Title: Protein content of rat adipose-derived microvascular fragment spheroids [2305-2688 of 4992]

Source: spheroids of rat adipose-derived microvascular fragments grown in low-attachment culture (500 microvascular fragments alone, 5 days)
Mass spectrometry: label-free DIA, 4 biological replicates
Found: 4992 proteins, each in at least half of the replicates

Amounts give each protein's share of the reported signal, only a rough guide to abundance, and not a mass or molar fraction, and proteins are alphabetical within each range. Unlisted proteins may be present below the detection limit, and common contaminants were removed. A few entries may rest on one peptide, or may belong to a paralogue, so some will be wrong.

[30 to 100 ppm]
Aacs – Acetoacetyl-CoA synthetase [Q9JMI1]
Abcd3 – ATP-binding cassette sub-family D member 3 [P16970]
Abcf2 – ATP binding cassette subfamily F member 2 [A0A0G2K762]
Abcf3 – ATP-binding cassette sub-family F member 3 [Q66H39]
Abraxas2 – Abraxas 2, BRISC complex subunit [D4A415]
Acap2 – Arf-GAP with coiled-coil, ANK repeat and PH domain-containing protein 2 [Q5FVC7]
Acsl5 – Long-chain-fatty-acid--CoA ligase 5 [O88813]
Acss2 – propionate--CoA ligase [A0A8I6GJ11]
Actl6a – Actin-like 6A [Q4KM87]
Agpat3 – 1-acylglycerol-3-phosphate O-acyltransferase 3 [G3V648]
Aida – Axin interactor, dorsalization associated [A0A8I6G8N1]
Alcam – CD166 antigen [O35112]
Ankrd17 – Ankyrin repeat domain 17 [A0A8I6AAR9]
Ap3s1 – Adaptor related protein complex 3 subunit sigma 1 [A0A8I6AKR4]
App – Amyloid-beta precursor protein [P08592]
Araf – Serine/threonine-protein kinase A-Raf [P14056]
Arfgap3 – ADP-ribosylation factor GTPase-activating protein 3 [Q4KLN7]
Arhgef1 – Rho guanine nucleotide exchange factor 1 [Q9Z1I6]
Arl2 – ADP-ribosylation factor-like protein 2 [O08697]
Arln – Sarcoplasmic/endoplasmic reticulum calcium ATPase regulator ARLN [Q498U0]
Asmtl – Acetylserotonin O-methyltransferase-like [A0A8I6AKB0]
Atad1 – Outer mitochondrial transmembrane helix translocase [Q505J9]
Atp13a1 – Endoplasmic reticulum transmembrane helix translocase [G3V7I3]
Atp2b3 – Plasma membrane calcium-transporting ATPase 3 [Q64568]
Aup1 – Lipid droplet-regulating VLDL assembly factor AUP1 [A1L134]
Bcam – Basal cell adhesion molecule [Q9ESS6]
Bdh1 – D-beta-hydroxybutyrate dehydrogenase, mitochondrial [P29147]
Bet1 – BET1 homolog [Q62896]
Bid – BH3-interacting domain death agonist [Q9JLT6]
Borcs7 – BLOC-1-related complex subunit 7 [A0A8I5ZM67]
Brcc3 – Lys-63-specific deubiquitinase BRCC36 [B2RYM5]
Bud31 – Protein BUD31 homolog [O70454]
Camk1 – Calcium/calmodulin-dependent protein kinase type 1 [Q63450]
Carm1 – Histone-arginine methyltransferase CARM1 [Q4AE70]
Casp6 – Caspase-6 [O35397]
Ccz1 – CCZ1 homolog B, vacuolar protein trafficking and biogenesis associated [A0A140UHX9]
Celf1 – CUGBP Elav-like family member 1 [Q4QQT3]
Ces1f – Liver carboxylesterase 1F [Q64573]
Chmp1b2 – Similar to RIKEN cDNA 2610002M06 [G3V6A6]
Ckap5 – Cytoskeleton associated protein 5 [A0A8I6ALB1]
Clcn7 – H(+)/Cl(-) exchange transporter 7 [P51799]
Clic6 – Chloride intracellular channel protein 6 [Q811Q2]
Clptm1 – CLPTM1 regulator of GABA type A receptor forward trafficking [B2RYF6]
Cltb – Clathrin light chain B [P08082]
Cmc1 – COX assembly mitochondrial protein [A0A8I6B5X8]
Coa7 – Cytochrome c oxidase assembly factor 7 [D4AC65]
Cog2 – Conserved oligomeric Golgi complex subunit 2 [D3ZT01]
Col15a1 – Collagen type XV alpha 1 chain [A0A0G2JV12]
Col3a1 – Collagen alpha-1(III) chain [P13941]
Commd10 – COMM domain containing 10 [Q68FS9]
Commd7 – COMM domain containing 7 [F7FBG3]
Coro1a – Coronin-1A [Q91ZN1]
Cpped1 – Serine/threonine-protein phosphatase CPPED1 [Q66H71]
Cpsf6 – Cleavage and polyadenylation specificity factor subunit 6 [D3ZPL1]
Crat – Carnitine O-acetyltransferase [Q704S8]
Csnk1a1 – Casein kinase I isoform alpha [P97633]
Ctbp2 – C-terminal-binding protein 2 [Q9EQH5]
Ctps1 – CTP synthase [F7F0L0]
Cybrd1/Cyb561a3 – Plasma membrane ascorbate-dependent reductase CYBRD1 [Q5RKJ2]
Cyrib – CYFIP related Rac1 interactor B [A0A0G2JXI6]
Dab2 – Disabled homolog 2 [O88797]
Dbr1 – Debranching RNA lariats 1 [B2RYJ2]
Dcaf8 – DDB1- and CUL4-associated factor 8 [Q5U2M6]
Ddx39a – ATP-dependent RNA helicase DDX39A [Q5U216]
Ddx46 – Probable ATP-dependent RNA helicase DDX46 [Q62780]
Degs1 – Sphingolipid delta(4)-desaturase DES1 [Q5XIF5]
Dennd10 – DENN domain containing 10 [F1LNS2]
Diaph1 – Protein diaphanous homolog 1 [F1M775]
Dnajb12 – DnaJ heat shock protein family (Hsp40) member B12 [F7F4L4]
Dnajc11 – DnaJ heat shock protein family (Hsp40) member C11 [B1WBY5]
Dock7 – Dedicator of cytokinesis 7 [A0A0G2K3H2]
Dpp9 – Dipeptidyl peptidase 9 [A0A8I6GBE0]
Dynll1 – Dynein light chain 1, cytoplasmic [P63170]
Edc4 – Enhancer of mRNA-decapping protein 4 [Q3ZAV8]
Eftud2 – 116 kDa U5 small nuclear ribonucleoprotein component [F1LM66]
Eif2b2 – Translation initiation factor eIF2B subunit beta [Q62818]
Eif4g3 – Eukaryotic translation initiation factor 4 gamma, 3 [A0A8I6AMY8]
Elp1 – Elongator complex protein 1 [Q8VHU4]
Emc3 – ER membrane protein complex subunit 3 [Q5U2V8]
Emc4 – ER membrane protein complex subunit 4 [D4A0W1]
Emc6 – ER membrane protein complex subunit 6 [D4ABX9]
Emilin2 – Elastin microfibril interfacer 2 [F1LXD8]
Eri3 – ERI1 exoribonuclease family member 3 [M0R8C5]
Fah – Fumarylacetoacetase [P25093]
Fahd1 – Oxaloacetate tautomerase FAHD1, mitochondrial [Q6AYQ8]
Fhip2a – FHF complex subunit HOOK interacting protein 2A [D4A3I5]
Fkbp5 – peptidylprolyl isomerase [F7EYK0]
Flad1 – FAD synthase [D4A4P4]
Fstl1 – Follistatin-related protein 1 [Q62632]
Fth1-ps5 – Ferritin [A0A8I5ZU81]
Gale – UDP-glucose 4-epimerase [P18645]
Gcdh – Glutaryl-CoA dehydrogenase [A0A8I5ZN89]
Get4 – Guided entry of tail-anchored proteins factor 4 [F1LXF5]
Gga1 – Golgi associated, gamma adaptin ear containing, ARF binding protein 1 [A0A8I6GLY6]
Ggt1 – Glutathione hydrolase 1 proenzyme [P07314]
Gipc1 – PDZ domain-containing protein GIPC1 [Q9Z254]
Gm56451 – Predicted gene, 56451 [A0A8I6GKJ7]
Gmppb – GDP-mannose pyrophosphorylase B [D4A746]
Gorasp1 – Golgi reassembly-stacking protein 1 [O35254]
Gpd1l1 – Glycerol-3-phosphate dehydrogenase [D3ZAP9]
Gramd4 – GRAM domain containing 4 [A0A8I6A0A6]
Gstz1 – Maleylacetoacetate isomerase [P57113]
H2az1 – Histone H2A.Z [P0C0S7]
Hacd3 – Very-long-chain (3R)-3-hydroxyacyl-CoA dehydratase [D4ABI7]
Hars2 – histidine--tRNA ligase [F1M9C9]
Hebp2 – Heme binding protein 2 [D3ZHC4]
Herc4 – Probable E3 ubiquitin-protein ligase HERC4 [Q5PQN1]
Hgf – Hepatocyte growth factor [P17945]
Hibch – 3-hydroxyisobutyryl-CoA hydrolase, mitochondrial [Q5XIE6]
Hmbs – Porphobilinogen deaminase [P19356]
Hmgn5 – High mobility group nucleosome-binding domain-containing protein 5 [B4F777]
Hnrnpa0 – Heterogeneous nuclear ribonucleoprotein A0 [F1M3H8]
Hnrnpdl – Heterogeneous nuclear ribonucleoprotein D-like [Q3SWU3]
Hnrnpul2 – Heterogeneous nuclear ribonucleoprotein U-like 2 [D4ABT8]
Hsd17b8 – (3R)-3-hydroxyacyl-CoA dehydrogenase [Q6MGB5]
Hsdl2 – Hydroxysteroid dehydrogenase-like protein 2 [Q4V8F9]
Htra2 – HtrA serine peptidase 2 [B0BNB9]
Inf2 – Inverted formin 2 [E9PT22]
Inhca – Similar to RIKEN cDNA 1300017J02 [A0A8I6AEF9]
Isca1 – Iron-sulfur cluster assembly 1 homolog, mitochondrial [Q80W96]
Isca2 – Iron-sulfur cluster assembly 2 [D4A4L5]
Iscu – Iron-sulfur cluster assembly enzyme [B2RZ79]
Isyna1 – Inositol-3-phosphate synthase 1 [Q6AYK3]
Kank2 – KN motif and ankyrin repeat domain-containing protein 2 [D3ZD05]
Kpna4 – Karyopherin subunit alpha 4 [F7FQB8]
Lama1 – Laminin subunit alpha 1 [D4A409]
Larp1 – La ribonucleoprotein 1, translational regulator [A0A8I6GJC3]
Lima1 – LIM domain and actin-binding protein 1 [F1LR10]
Lims2 – LIM and senescent cell antigen-like-containing domain protein [A0A0G2KAE1]
Lmbrd1 – Lysosomal cobalamin transport escort protein LMBD1 [Q6AZ61]
Lmcd1 – LIM and cysteine-rich domains 1 [Q6AYF2]
Lmf2 – Lipase maturation factor 2 [A1L1J9]
Lnpk – Endoplasmic reticulum junction formation protein lunapark [A0A8I6AVM8]
Ltn1 – E3 ubiquitin-protein ligase listerin [F1M9Q3]
Lzic – Protein LZIC [Q5PQN7]
Map1b – Microtubule-associated protein 1B [P15205]
Map2k4 – Dual specificity mitogen-activated protein kinase kinase 4 [Q4KSH6]
Matr3 – Matrin-3 [P43244]
Mettl13 – EEF1A lysine and N-terminal methyltransferase [A0A8I5ZV13]
Mgll – Monoglyceride lipase [Q8R431]
Micu1 – Calcium uptake protein 1, mitochondrial [Q6P6Q9]
Mob2 – MOB kinase activator 2 [D3ZLX3]
Mrpl9 – Large ribosomal subunit protein bL9m [Q641X9]
Mrps35 – Mitochondrial ribosomal protein S35 [D4A9Z6]
Mrps5 – Mitochondrial ribosomal protein S5 [D3ZYT2]
Mta2 – Metastasis associated 1 family, member 2 [F7F888]
Mtch1 – Mitochondrial carrier 1 [B0BN30]
Myo1d – Unconventional myosin-Id [Q63357]
Naa10 – N-terminal amino-acid N(alpha)-acetyltransferase NatA [A0A8I6A9B2]
Nae1 – NEDD8-activating enzyme E1 regulatory subunit [Q9Z1A5]
Nasp – Nuclear autoantigenic sperm protein [Q66HD3]
Ndufb7 – NADH dehydrogenase [ubiquinone] 1 beta subcomplex subunit 7 [D3ZLT1]
Ndufc2 – NADH dehydrogenase [ubiquinone] 1 subunit C2 [Q5PQZ9]
Ndufv2 – NADH dehydrogenase [ubiquinone] flavoprotein 2, mitochondrial [P19234]
Necap1 – Adaptin ear-binding coat-associated protein 1 [P69682]
Nectin2 – Nectin cell adhesion molecule 2 [Q5FVC5]
Nfs1 – Cysteine desulfurase [Q99P39]
Nsun2 – tRNA (cytosine(34)-C(5))-methyltransferase [D4A3S8]
Nt5dc1 – 5'-nucleotidase domain containing 1 [B1WC66]
Nubp2 – Cytosolic Fe-S cluster assembly factor NUBP2 [Q68FS1]
Nudt3 – Diphosphoinositol polyphosphate phosphohydrolase 1 [Q566C7]
Nup155 – Nuclear pore complex protein Nup155 [P37199]
Oga – Protein O-GlcNAcase [Q8VIJ5]
Osbp – Oxysterol-binding protein [D4A9D8]
Pabpn1 – Poly(A) binding protein, nuclear 1 [G3V7Z8]
Pars2 – Probable proline--tRNA ligase, mitochondrial [Q5M7W7]
Pdlim7 – PDZ and LIM domain protein 7 [Q9Z1Z9]
Pip4k2a – Phosphatidylinositol 5-phosphate 4-kinase type-2 alpha [Q9R0I8]
Pip4p2 – Type 2 phosphatidylinositol 4,5-bisphosphate 4-phosphatase [Q4V888]
Pkd2 – Polycystin 2, transient receptor potential cation channel [D4A5F1]
Plbd1 – Phospholipase B-like 1 [Q5U2V4]
Pofut1 – GDP-fucose protein O-fucosyltransferase 1 [Q6EV70]
Polr2c – RNA polymerase II subunit C [Q5EB90]
Ppp1r14b – Protein phosphatase 1 regulatory subunit 14B [Q8K3F3]
Ppp2r5d – Serine/threonine-protein phosphatase 2A 56 kDa regulatory subunit [A0A8I6A6K6]
Ppp5c – Serine/threonine-protein phosphatase 5 [P53042]
Prg4 – Proteoglycan 4 [A0A8I6A1N7]
Prps1 – Ribose-phosphate pyrophosphokinase 1 [P60892]
Psmd10 – 26S proteasome non-ATPase regulatory subunit 10 [Q9Z2X3]
Ptgr3 – Zinc binding alcohol dehydrogenase, domain containing 2 [D4A264]
Ptp4a2 – Protein tyrosine phosphatase type IVA 2 [Q6P9X4]
Ptpmt1 – Phosphatidylglycerophosphatase and protein-tyrosine phosphatase 1 [P0C089]
Ptpn12 – Tyrosine-protein phosphatase non-receptor type 12 [G3V7Q4]
Ptpn6 – Tyrosine-protein phosphatase non-receptor type 6 [P81718]
Ptx3 – Pentraxin 3 [D3ZT94]
Pum1 – Pumilio RNA-binding family member 1 [D3Z8L5]
Qsox2 – Sulfhydryl oxidase [D3ZP13]
Rab13 – Ras-related protein Rab-13 [P35286]
Rab23 – RAB23, member RAS oncogene family [D3ZRM5]
Rab2b – RAB2B, member RAS oncogene family [Q3B7V5]
Rab38 – Ras-related protein Rab [Q63483]
Rab3a – Ras-related protein Rab-3A [P63012]
Rab5if – RAB5 interacting factor [Q5FVK9]
Rabggta – Geranylgeranyl transferase type-2 subunit alpha [Q08602]
Ranbp2 – RAN binding protein 2 [A0A8I5YC36]
Rbm42 – RNA-binding protein 42 [Q6AXT7]
Rbmxrtl – RNA-binding motif protein, X chromosome retrogene-like [P84586]
Rdh11 – NADP-retinol dehydrogenase [Q6TUD3]
Rdh14 – Retinol dehydrogenase 14 [D3ZUY0]
Reck – Reversion-inducing-cysteine-rich protein with kazal motifs [A0A0G2JZ40]
Rela – RELA proto-oncogene, NF-kB subunit [A0A8I6A5H5]
Rida – 2-iminobutanoate/2-iminopropanoate deaminase [P52759]
Rnaset2-ps1 – Ribonuclease T2 [A0A8I5ZMB4]
Rnf149 – Ring finger protein 149 [D3ZI66]
RT1-Ba – Rano class II histocompatibility antigen, B alpha chain [P20037]
Scfd2 – Sec1 family domain containing 2 [Q5U2R9]
Sec24b – SEC24 homolog B, COPII coat complex component [D3ZW15]
Sf3b2 – Splicing factor 3b, subunit 2 [A0A8I6A8Y6]
Sf3b5 – Splicing factor 3B subunit 5 [D4A5T1]
Sfrp1 – Secreted frizzled-related protein 1 [Q9R168]
Sidt2 – SID1 transmembrane family member 2 [D3ZEH5]
Sirt2 – NAD-dependent protein deacetylase sirtuin-2 [Q5RJQ4]
Skic2 – Ski2 like RNA helicase [A0A0G2QC02]
Slc27a1 – Long-chain fatty acid transport protein 1 [P97849]
Slc38a2 – Sodium-coupled neutral amino acid symporter 2 [Q9JHE5]
Slc48a1 – Heme transporter HRG1 [B0BNL4]
Slit3 – Slit homolog 3 protein [O88280]
Smarca2 – SWI/SNF related, matrix associated, actin dependent regulator of chromatin, subfamily a, member 2 [A0A8I6ARN7]
Snrpa1 – Small nuclear ribonucleoprotein polypeptide A' [D3ZZR5]
Snx27 – Sorting nexin-27 [Q8K4V4]
Spryd7 – SPRY domain-containing protein 7 [Q5M7T2]
Src – Proto-oncogene tyrosine-protein kinase Src [Q9WUD9]
Ssu72 – RNA polymerase II subunit A C-terminal domain phosphatase SSU72 [Q4KLK9]
Stard3nl – STARD3 N-terminal like [A0A8I6AB58]
Stk38 – Serine/threonine kinase 38 [A0A8I5ZLY4]
Strn – Striatin [P70483]
Stx4 – Syntaxin-4 [Q08850]
Stxbp1 – Syntaxin-binding protein 1 [P61765]
Syap1 – Synapse associated protein 1 [F7F350]
Synj2bp – Synaptojanin-2-binding protein [Q9WVJ4]
Tamm41 – Phosphatidate cytidylyltransferase, mitochondrial [D3ZKT0]
Tfcp2 – Transcription factor CP2 [A0A0G2JTJ9]
Tmem115 – Transmembrane protein 115 [D3ZE59]
Tmem120a – Transmembrane protein 120A [Q5HZE2]
Tmem230 – Transmembrane protein 230 [Q5BJP5]
Tom1 – Target of myb1 membrane trafficking protein [F7EYC4]
Tomm34 – Mitochondrial import receptor subunit TOM34 [Q3KRD5]
Tp53i11 – Tumor protein p53-inducible protein 11 [B3DMA0]
Tprkb – EKC/KEOPS complex subunit Tprkb [Q5PQR8]
Trappc1 – Trafficking protein particle complex subunit 1 [Q2KMM2]
Trappc11 – Trafficking protein particle complex subunit 11 [D3ZHI8]
Trappc12 – Trafficking protein particle complex subunit 12 [D3ZE49]
Trappc2l – Trafficking protein particle complex subunit 2-like protein [B2RYU6]
Trappc8 – Trafficking protein particle complex subunit 8 [F1M9W9]
Trip10 – Cdc42-interacting protein 4 [P97531]
Txnrd2 – Thioredoxin reductase 2, mitochondrial [Q9Z0J5]
Tyw1 – tRNA 4-demethylwyosine synthase (AdoMet-dependent) [B5DF48]
Ube2g2 – Ubiquitin-conjugating enzyme E2G 2 [B2RYD0]
Ube2h – Ubiquitin-conjugating enzyme E2H [M0R4P9]
Ube2j1 – Ubiquitin-conjugating enzyme E2, J1 [A0A096MKH4]
Ublcp1 – Ubiquitin-like domain-containing CTD phosphatase 1 [Q5FWT7]
Ubqln2 – Ubiquilin 2 [D4AA63]
Ubqln4 – Ubiquilin 4 [D4A3P1]
Unc119b – Malectin [A0A0G2K351]
Uqcrq – Cytochrome b-c1 complex subunit 8 [Q7TQ16]
Usp9x – ubiquitinyl hydrolase 1 [A0A0G2K2C7]
Usp9y – ubiquitinyl hydrolase 1 [A0A0G2JZU8]
Vps11 – Vacuolar protein sorting-associated protein 11 homolog [D3ZTB4]
Vps13c – Vacuolar protein sorting 13 homolog C [A0A8I5ZMR7]
Vps16 – Vacuolar protein sorting-associated protein 16 homolog [Q642A9]
Vps26c – VPS26 endosomal protein sorting factor C [E9PU42]
Vps45 – Vacuolar protein sorting-associated protein 45 [O08700]
Vps52 – Vacuolar protein sorting-associated protein 52 homolog [O55166]
Wipi1 – WD repeat domain, phosphoinositide interacting 1 [A0A8L2Q1U4]
Wipi2 – WD repeat domain phosphoinositide-interacting protein 2 [Q6AY57]
Zc3h15 – Zinc finger CCCH domain-containing protein 15 [Q6U6G5]

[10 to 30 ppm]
Acsl3 – Fatty acid CoA ligase Acsl3 [Q63151]
Adam9 – ADAM metallopeptidase domain 9 [A0A8I5Y224]
Adgrf5 – Adhesion G protein-coupled receptor F5 [Q9WVT0]
Ampd2 – AMP deaminase 2 [Q02356]
Armc10 – Armadillo repeat-containing protein 10 [B1WBW4]
Bag1 – BAG family molecular chaperone regulator 1 [B0K019]
Bltp3b – UHRF1 binding protein 1-like [M0R8V0]
Brk1 – BRICK1 subunit of SCAR/WAVE actin nucleating complex [D3ZUP5]
Cdk11b – Cyclin-dependent kinase 11B [P46892]
Cdk5 – Cyclin-dependent kinase 5 [Q03114]
Chmp3 – Charged multivesicular body protein 3 [Q8CGS4]
Col1a1 – Collagen alpha-1(I) chain [P02454]
Cox4i2 – Cytochrome c oxidase subunit 4 isoform 2, mitochondrial [Q91Y94]
Cox7a2l – Cytochrome c oxidase subunit 7A2 like [A0A8I6AAY1]
Cpd – Carboxypeptidase D [Q9JHW1]
Cpox – Oxygen-dependent coproporphyrinogen-III oxidase, mitochondrial [Q3B7D0]
Csk – Tyrosine-protein kinase CSK [P32577]
Ctps2 – CTP synthase 2 [Q5U2N0]
Cul2 – Cullin 2 [A0A8I6G8I6]
Cyria – CYFIP related Rac1 interactor A [B0BN65]
Dcp1a – 5'-(N(7)-methylguanosine 5'-triphospho)-[mRNA] hydrolase [D4AE80]
Dcxr – L-xylulose reductase [Q920P0]
Dhrs7b – Dehydrogenase/reductase SDR family member 7B [Q5RJY4]
Dhrs9 – Dehydrogenase/reductase SDR family member 9 [Q8VD48]
Dhx29 – ATP-dependent RNA helicase DHX29 [D3ZHW0]
Drg1 – Developmentally regulated GTP binding protein 1 [A0A8J8YRV3]
Ebp – 3-beta-hydroxysteroid-Delta(8),Delta(7)-isomerase [Q9JJ46]
Eif2ak2 – Interferon-induced, double-stranded RNA-activated protein kinase [Q63184]
Eif2b3 – Translation initiation factor eIF2B subunit gamma [P70541]
Eif2b4 – Translation initiation factor eIF2B subunit delta [Q63186]
Elmod2 – ELMO domain containing 2 [D3ZNV6]
Emc10 – ER membrane protein complex subunit 10 [Q6AYH6]
Emilin1 – Elastin microfibril interfacer 1 [D3Z9E1]
ENSRNOG00000068086 – Ribosomal protein L11 C-terminal domain-containing protein [A0A8I5ZWF3]
Ereg – Proepiregulin [Q9Z0L5]
F9 – Coagulation factor IX [P16296]
Fam50a – Family with sequence similarity 50, member A [G3V9M8]
Fbxo6 – F-box only protein 6 [Q923V4]
Fdxr – NADPH:adrenodoxin oxidoreductase, mitochondrial [P56522]
Fkbp15 – peptidylprolyl isomerase [A0A8I6A7U0]
Folr2 – Folate receptor beta [D4A4S5]
Gabarapl1/Gabarap – Gamma-aminobutyric acid receptor-associated protein-like 1 [Q0VGK0]
Galt – Galactose-1-phosphate uridylyltransferase [P43424]
Gde1 – Glycerophosphodiester phosphodiesterase 1 [Q9JL55]
Gmds – GDP-mannose 4,6-dehydratase [Q3MHS7]
Gnpnat1 – Glucosamine 6-phosphate N-acetyltransferase [B1H249]
Gtf3c5 – General transcription factor IIIC subunit 5 [A1L1K6]
Hagh – Hydroxyacylglutathione hydrolase, mitochondrial [O35952]
Hdac1 – Histone deacetylase 1 [Q4QQW4]
Hspg2 – Heparan sulfate proteoglycan 2 [A0A8I6ASH2]
Huwe1 – E3 ubiquitin-protein ligase HUWE1 [P51593]
Itm2c – Integral membrane protein 2C [Q5PQL7]
Kctd12 – Potassium channel tetramerization domain containing 12 [A0A8I5Y7I2]
Kras – GTPase KRas [P08644]
Lactb2 – Endoribonuclease LACTB2 [Q561R9]
LOC102552940 – Small proline-rich protein 2H-like [A0A0G2JUT6]
LOC679149 – Carboxylic ester hydrolase [M0R9W7]
LOC685157 – Paired immunoglobin-like type 2 receptor beta, pseudogene 7 [A0A8I6G3X1]
Lrrfip1 – Leucine-rich repeat flightless-interacting protein 1 [Q66HF9]
Macrod1 – ADP-ribose glycohydrolase MACROD1 [Q8K4G6]
Mapk7 – Mitogen-activated protein kinase 7 [P0C865]
Mmp11 – Stromelysin-3 [Q499S5]
Mrpl46 – Large ribosomal subunit protein mL46 [Q5RK00]
Mtfr1l – Mitochondrial fission regulator 1-like [Q5XII9]
Mvb12a – Multivesicular body subunit 12A [Q6P777]
Mxra7 – Matrix remodeling associated 7 [M0RA39]
Napsa – Napsin A aspartic peptidase [F7FL28]
Nat2 – Arylamine N-acetyltransferase 2 [P50298]
Ndufa5 – NADH dehydrogenase [ubiquinone] 1 alpha subcomplex subunit 5 [Q63362]
Ndufs3 – NADH dehydrogenase [ubiquinone] iron-sulfur protein 3, mitochondrial [D3ZG43]
Nemf – Nuclear export mediator factor [A0A8I6A9M7]
Nudcd2 – NudC domain-containing protein 2 [Q5M823]
Nup93 – Nuclear pore complex protein Nup93 [Q66HC5]
Pam16 – Presequence translocase associated motor 16 [D3ZZV1]
Pds5a – Sister chromatid cohesion protein PDS5 homolog A [A4L9P7]
Penk – Proenkephalin-A [P04094]
Pip4k2b – Phosphatidylinositol 5-phosphate 4-kinase type-2 beta [O88377]
Pithd1 – PITH domain containing 1 [A0A8I6AJ04]
Pitpnc1 – Phosphatidylinositol transfer protein, cytoplasmic 1 [A0A8I6A182]
Pld1 – Phospholipase D1 [P70496]
Prg2 – Bone marrow proteoglycan [Q63189]
Prkaa1 – 5'-AMP-activated protein kinase catalytic subunit alpha-1 [P54645]
Prkaca – cAMP-dependent protein kinase catalytic subunit alpha [P27791]
Prxl2a – Peroxiredoxin-like 2A [Q6AXX6]
Pvalb – Parvalbumin alpha [P02625]
Qki – KH domain-containing RNA-binding protein QKI [Q91XU1]
Rap2b – Ras-related protein Rap-2b [P61227]
Rasa1 – Ras GTPase-activating protein 1 [P50904]
Rbms1 – RNA-binding motif, single-stranded-interacting protein 1 [Q5PQP1]
Rufy1 – RUN and FYVE domain containing 1 [F1LR42]
Safb – Scaffold attachment factor B1 [O88453]
Scamp4 – Secretory carrier-associated membrane protein 4 [Q9ET20]
Serpina10 – Protein Z-dependent protease inhibitor [Q62975]
Sgsh – N-sulfoglucosamine sulfohydrolase [A0A8I5ZZ84]
Sik3 – non-specific serine/threonine protein kinase [M0RD40]
Slc25a13 – Electrogenic aspartate/glutamate antiporter SLC25A13, mitochondrial [F1LZW6]
Slc2a3 – Solute carrier family 2, facilitated glucose transporter member 3 [Q07647]
Snap23 – Synaptosomal-associated protein 23 [O70377]
Sra1 – Steroid receptor RNA activator 1 [Q6QGW5]
Stk3 – Serine/threonine-protein kinase 3 [O54748]
Stxbp2 – Syntaxin-binding protein 2 [Q62753]
Tmem165 – Putative divalent cation/proton antiporter TMEM165 [Q4V899]
Tmem192 – Transmembrane protein 192 [Q5U1Y0]
Tmem263 – Transmembrane protein 263 [A0A8I6AQR3]
Tmx2 – Thioredoxin-related transmembrane protein 2 [Q5XIK2]
Trip11 – Thyroid hormone receptor interactor 11 [D4ABD7]
Tspan31 – Tetraspanin-31 [Q5U1V9]
Usp15 – Ubiquitin carboxyl-terminal hydrolase 15 [Q9R085]
Vegfa – Vascular endothelial growth factor A [P16612]
Vkorc1l1 – Vitamin K epoxide reductase complex subunit 1-like protein 1 [Q6TEK3]
Vps36 – Vacuolar protein-sorting-associated protein 36 [P0C0A2]
Washc1 – WASH complex subunit 1 [B2RYF7]
Washc3 – WASH complex subunit 3 [D3ZKX1]
Wbp11 – WW domain-binding protein 11 [Q5PQQ2]
Wdr26 – WD repeat-containing protein 26 [F1LTR1]
Wnt5a – Protein Wnt-5a [Q9QXQ7]
Yme1l1 – ATP-dependent zinc metalloprotease YME1L1 [Q925S8]
Zbtb8os – Protein archease [M0R5Y9]